BRO1 domain-containing protein BROX (BROX), Bos taurus

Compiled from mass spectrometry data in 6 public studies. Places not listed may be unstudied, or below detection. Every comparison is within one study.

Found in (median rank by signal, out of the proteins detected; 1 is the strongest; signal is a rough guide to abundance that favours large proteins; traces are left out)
- blastocyst [rank 1400 of 2000 (1 study)]
- kidney [rank 2500 of 5200 (1 study)]
- myoblasts [rank 2600 of 4800 (1 study)]
- anterior pituitary [rank 2400 of 3800 (1 study)]

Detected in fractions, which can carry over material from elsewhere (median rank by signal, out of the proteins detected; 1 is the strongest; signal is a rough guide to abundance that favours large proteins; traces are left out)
- BL20 cells, extracellular vesicles (Bos taurus with Theileria annulata) [rank 160 of 810 (1 study)]
- seminal plasma, extracellular vesicles [rank 400 of 1800 (1 study)]

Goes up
- conventional differentiation medium vs undifferentiated myoblasts in myoblast medium [primary bovine myoblast lines derived from skeletal muscle and expanded in culture]: 1.6x (n=2)